== LOC100273026, Plastoquinol--plastocyanin reductase in Zea mays ==

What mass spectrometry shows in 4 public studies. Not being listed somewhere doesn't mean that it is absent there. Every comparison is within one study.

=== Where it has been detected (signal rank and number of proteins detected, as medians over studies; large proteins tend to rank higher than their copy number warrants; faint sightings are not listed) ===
leaf (Zea mays with Bipolaris maydis); no. 110 of 680 (1 study)
leaf; no. 260 of 1500 (2 studies, 94 to 420)

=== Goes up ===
leaves of drought-sensitive popcorn inbred line L61 (Zea mays var. everta) | water stress vs well-watered | 1.6-fold (n=3)
leaves of drought-tolerant popcorn inbred line L71 (Zea mays var. everta) | water stress vs well-watered | 3.3-fold (n=3)

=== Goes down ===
leaves of popcorn inbred line P2 (high nitrogen use efficiency) at V6 stage | low nitrogen (10% N) vs high nitrogen (100% N) | 1.7-fold (n=3)
RuBisCO-depleted leaf extracts of maize inbred B73 | drought (10 days) vs well-watered, in inbred B73 | 1.7-fold (n=3)